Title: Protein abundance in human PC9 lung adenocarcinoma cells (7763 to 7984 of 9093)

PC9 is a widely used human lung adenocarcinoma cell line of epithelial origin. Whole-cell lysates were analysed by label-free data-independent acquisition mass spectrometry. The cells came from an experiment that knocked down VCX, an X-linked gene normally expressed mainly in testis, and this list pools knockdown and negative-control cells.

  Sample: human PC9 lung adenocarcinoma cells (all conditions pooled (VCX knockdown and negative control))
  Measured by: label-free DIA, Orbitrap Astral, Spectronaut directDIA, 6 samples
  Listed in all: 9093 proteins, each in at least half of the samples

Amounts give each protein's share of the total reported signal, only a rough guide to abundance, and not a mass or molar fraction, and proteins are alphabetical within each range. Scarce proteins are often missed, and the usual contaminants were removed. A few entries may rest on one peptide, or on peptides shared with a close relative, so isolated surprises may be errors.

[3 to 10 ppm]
Gene or accession,Protein name
10863929,2-5A-dependent ribonuclease
10863937,BTB/POZ domain-containing adapter for CUL3-mediated RhoA degradation protein 2
109637779,histone H3-like centromeric protein A isoform b
109689723,abl interactor 2
109715835,HEAT repeat-containing protein 6
110556644,zinc finger protein ZFPM1
110624790,band 4.1-like protein 4B isoform 2
111378386,major facilitator superfamily domain-containing protein 12 isoform a
11386157,cytidine deaminase
115392144,small integral membrane protein 15
117190326,diphthine synthase isoform a
118403326,transmembrane protein 134 isoform b
118722351,growth hormone-regulated TBC protein 1
120953251,neuron navigator 3
12232479,protein ARV1
126722920,zinc finger protein 623 isoform 1
13236565,centromere protein O isoform 1
13259543,brain mitochondrial carrier protein 1 isoform UCP5S precursor
13375746,UPF0364 protein C6orf211
13376142,non-homologous end-joining factor 1
13376810,enhancer of polycomb homolog 1 isoform a
134288873,insulin-like growth factor-binding protein 3 receptor precursor
13489073,egl nine homolog 1
13540523,high mobility group nucleosome-binding domain-containing protein 5
13540614,coiled-coil domain-containing protein 130
13562114,tubulin beta-1 chain
14042945,TM2 domain-containing protein 1 precursor
14042964,interferon alpha-inducible protein 27-like protein 2 precursor
14249156,cyclin-dependent kinase 2-interacting protein isoform 2
145275195,CDK5 and ABL1 enzyme substrate 2
145312270,tudor and KH domain-containing protein isoform a
145386551,SH3 domain and tetratricopeptide repeat-containing protein 1
145580588,protein kintoun isoform 1
146229327,arylsulfatase A isoform b
146260268,Smith-Magenis syndrome chromosomal region candidate gene 8 protein
148234215,guanylate-binding protein 7
148277035,"beta-1,3-galactosyl-O-glycosyl-glycoprotein beta-1,6-N-acetylglucosaminyltransferase"
149393138,FTS and Hook-interacting protein isoform 2
150378543,histone acetyltransferase KAT6A
150456465,tetratricopeptide repeat protein 9A
151105229,intraflagellar transport protein 74 homolog isoform a
153791733,casein kinase I isoform gamma-2
154350224,protein FAM104A isoform 2
154689847,uncharacterized protein KIAA0753
155030224,MOB-like protein phocein isoform 3
156142184,ankyrin repeat domain-containing protein 39
156151366,galectin-related protein
156616308,SET and MYND domain-containing protein 4
158261990,CXXC-type zinc finger protein 5
158262031,uncharacterized protein C6orf136 isoform 1
162417982,zinc finger protein 64 isoform d
163965377,thiosulfate sulfurtransferase/rhodanese-like domain-containing protein 1 isoform 1
164664508,B-cell lymphoma 3 protein
166795247,phosphatidylinositol 3-kinase regulatory subunit gamma
169234787,KAT8 regulatory NSL complex subunit 3
17149834,sortilin isoform 1 preproprotein
17158039,histone deacetylase 9 isoform 1
18087809,diphthine--ammonia ligase isoform 1
182765478,RANBP2-like and GRIP domain-containing protein 5/6 isoform 1
18379332,WW domain-containing adapter protein with coiled-coil isoform 3
18644730,inhibitor of growth protein 5
186910323,alpha-tubulin N-acetyltransferase isoform 2
187608767,ETS-related transcription factor Elf-4
188497758,ubiquitin-associated protein 2-like isoform a
188595697,protein sprouty homolog 4 isoform 2
189011544,lysine-specific demethylase 6A
189083692,"fructose-1,6-bisphosphatase 1"
189083737,peroxisome assembly protein 26 isoform a
189409140,telomeric repeat-binding factor 1 isoform 2
189491748,ataxin-1
189571621,HRAS-like suppressor 3
190341102,"apoptogenic protein 1, mitochondrial"
190360566,protein-L-isoaspartate O-methyltransferase domain-containing protein 1
190885495,rho guanine nucleotide exchange factor 3 isoform 1
193804850,dehydrogenase/reductase SDR family member on chromosome X precursor
194097398,receptor-type tyrosine-protein phosphatase gamma
194328738,uncharacterized protein KIAA0556
197333744,cyclin-dependent kinase 16 isoform 2
19923424,myotubularin-related protein 9
20070262,TRAF3-interacting protein 1 isoform 1
20336180,proprotein convertase subtilisin/kexin type 6 isoform b preproprotein
208022687,rho GTPase-activating protein 26 isoform b
208609985,SH2 domain-containing protein 3A
209529736,mitogen-activated protein kinase 7 isoform 1
210032580,histone-lysine N-methyltransferase SETD1B
212275945,male-specific lethal 3 homolog isoform a
212720630,transmembrane protein 120B
21281667,yae1 domain-containing protein 1
21359972,kelch repeat and BTB domain-containing protein 7
21361944,group XIIA secretory phospholipase A2 precursor
215820619,zinc finger protein 646
21915167,protein GRINL1A isoform 1
22027622,TNF receptor-associated factor 4
222080058,mitochondrial dynamic protein MID49 isoform 2
222446607,putative E3 ubiquitin-protein ligase SH3RF2
223972612,protein cramped-like
226246682,prostaglandin reductase 2
226505140,PQ-loop repeat-containing protein 1 isoform 3
22748853,uncharacterized protein C4orf32
23111007,glucose-induced degradation protein 4 homolog
23238208,interleukin-17 receptor A precursor
23238246,sorting nexin-16 isoform a
23308505,transcription elongation factor A N-terminal and central domain-containing protein 2
23308693,zinc finger and BTB domain-containing protein 9
23312392,tigger transposable element-derived protein 2
23397661,abhydrolase domain-containing protein 2
23503243,ras association domain-containing protein 8 isoform b
237858662,UPF0235 protein C15orf40 isoform a
238550149,tRNA 2'-phosphotransferase 1 isoform 3
239049440,FCH domain only protein 1 isoform a
239787104,zinc finger protein 610 isoform a
241666392,dual specificity protein kinase CLK1 isoform 2
241666462,hamartin isoform 3
24307967,SLIT-ROBO Rho GTPase-activating protein 3 isoform a
261245061,centrosomal protein of 120 kDa isoform 2
26667257,eyes absent homolog 4 isoform d
269315880,probable RNA polymerase II nuclear localization protein SLC7A6OS
271397437,integrin-alpha FG-GAP repeat-containing protein 2
27262645,ataxin-2-like protein isoform B
27501450,axin-1 isoform a
27597075,centromere protein R isoform 2
28144916,protein lin-37 homolog
283806598,RNA-binding protein 41 isoform 2
289063422,"phosphorylase b kinase gamma catalytic chain, liver/testis isoform isoform 2"
291045266,thioredoxin reductase 3 isoform 1
296434277,G-protein coupled receptor-associated sorting protein 2
296531345,magnesium transporter NIPA2 isoform a
30039706,nicotinamide mononucleotide adenylyltransferase 3 isoform 1
30089966,cdc42 effector protein 5
301601632,selenocysteine insertion sequence-binding protein 2-like isoform 1
30425510,protein archease
30425538,palmitoyltransferase ZDHHC21
307219238,zinc finger protein 865
31083028,nocturnin
311771727,myb/SANT-like DNA-binding domain-containing protein 3 isoform a
312433966,AMMECR1-like protein
32171254,transmembrane protein 143
32307150,UDP-N-acetylglucosamine--peptide N-acetylglucosaminyltransferase 110 kDa subunit isoform 2
32455273,serine/threonine-protein kinase WNK2
32483383,cAMP-dependent protein kinase inhibitor gamma
327412333,RING finger protein 223
32996731,ras association domain-containing protein 5 isoform A
33286444,mastermind-like protein 2
33469947,engulfment and cell motility protein 2
336020358,mitogen-activated protein kinase kinase kinase kinase 4 isoform 4
339276072,AN1-type zinc finger protein 6 isoform a
341865548,protein Smaug homolog 1 isoform 1
35038601,spindle assembly abnormal protein 6 homolog
35493878,transcription factor RelB
355477262,PAS domain-containing serine/threonine-protein kinase isoform 1
359718912,probable E3 ubiquitin-protein ligase HECTD4
373838713,transcription factor E2F8
378404908,glyceraldehyde-3-phosphate dehydrogenase isoform 2
383087728,monocarboxylate transporter 8
392841204,circadian locomoter output cycles protein kaput
39812133,ankyrin repeat domain-containing protein 2 isoform a
40068485,von Willebrand factor A domain-containing protein 1 isoform 1 precursor
40807500,kelch-like protein 20
410171299,5'-AMP-activated protein kinase subunit beta-2-like
410173146,eukaryotic elongation factor 2 kinase-like
41152237,biogenesis of lysosome-related organelles complex 1 subunit 5 isoform 1
41349437,bone morphogenetic protein receptor type-1A precursor
421919831,monocarboxylate transporter 6
42544165,forkhead box protein M1 isoform 2
42544167,forkhead box protein M1 isoform 1
42716287,WD repeat-containing protein 41
442535518,homocysteine-responsive endoplasmic reticulum-resident ubiquitin-like domain member 1 protein isoform 4
4502215,"arginase-2, mitochondrial precursor"
4502515,carbonic anhydrase 12 isoform 1 precursor
4503051,dihydropyrimidinase-related protein 1 isoform 2
4505861,tissue-type plasminogen activator isoform 1 preproprotein
4506499,DNA-binding protein RFXANK isoform a
4506919,N-sulphoglucosamine sulphohydrolase precursor
4507065,antileukoproteinase precursor
4508035,zinc finger protein 7
45269149,nicotinate-nucleotide pyrophosphorylase [carboxylating] precursor
45439342,leucine-rich repeat protein 1 isoform 1
4557323,apolipoprotein C-III precursor
45593140,GTP-binding protein 2
46094079,coiled-coil domain-containing protein 85B
47132532,suppression of tumorigenicity 5 protein isoform 1
4758072,cryptochrome-1
4758260,eukaryotic translation initiation factor 4E-binding protein 2
4758646,kinesin-like protein KIF3B
4759022,cell cycle checkpoint control protein RAD9A isoform 1
4759092,semaphorin-3B isoform 1 precursor
47894449,uncharacterized protein C16orf74
47933387,"solute carrier family 2, facilitated glucose transporter member 9 isoform 1"
4826908,phosphatidylinositol 3-kinase regulatory subunit beta
48717263,speckle-type POZ protein-like
506325413,LIM and cysteine-rich domains protein 1 isoform 2
51093851,serine/threonine-protein phosphatase 2A 55 kDa regulatory subunit B delta isoform
51702206,solute carrier family 41 member 1
5174667,tetraspanin-31
51988887,E3 ubiquitin-protein ligase SH3RF1
53729363,E3 ubiquitin-protein ligase LRSAM1 isoform 1
53829368,neuralized-like protein 4 isoform 2
5453638,AT-rich interactive domain-containing protein 3B
55953131,interferon-related developmental regulator 1 isoform 1
56788364,gamma-tubulin complex component 6
57222570,codanin-1
57863293,uncharacterized protein KIAA0930 isoform a
5803011,gamma-enolase
58430946,deoxyribonuclease-1-like 1 precursor
62865890,dual specificity protein phosphatase 5
62955044,F-box only protein 42
63079683,zinc fingers and homeoboxes protein 1
6857802,ER lumen protein retaining receptor 3 isoform a
68800024,tetraspanin-4 isoform a
6912276,cysteine-rich hydrophobic domain 2 protein
6912326,protein FAM50B
70995241,ankyrin repeat domain-containing protein 10
71725351,phosphopantothenoylcysteine decarboxylase
72534658,interferon-induced protein with tetratricopeptide repeats 3
7661888,Josephin-1
7662010,zinc finger protein 516
84875541,cytochrome b5 reductase 4
89145415,elongator complex protein 6
8922952,biogenesis of lysosome-related organelles complex 1 subunit 4
8923530,nicotinamide riboside kinase 1 isoform 1
93277115,ataxin-7-like protein 2
9910262,phosphoribosyltransferase domain-containing protein 1